**PLXNB1 Plexin-B1 in Sus scrofa**

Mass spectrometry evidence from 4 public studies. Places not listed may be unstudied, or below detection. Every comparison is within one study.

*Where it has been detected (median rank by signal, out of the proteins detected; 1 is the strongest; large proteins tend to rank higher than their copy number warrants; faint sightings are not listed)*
caudate nucleus [no. 580 of 5100 (1 study)]
cerebral cortex [no. 1200 of 4600 (1 study)]
anterior pituitary cells [no. 2900 of 6400 (1 study)]
pancreatic ductal organoids [no. 5300 of 8300 (1 study)]

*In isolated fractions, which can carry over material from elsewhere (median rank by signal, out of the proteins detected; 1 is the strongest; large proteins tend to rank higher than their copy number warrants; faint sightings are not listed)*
gastric parietal cells, stimulation-associated vesicles [no. 400 of 2400 (1 study)]
gastric parietal cells, tubulovesicles [no. 430 of 2400 (1 study)]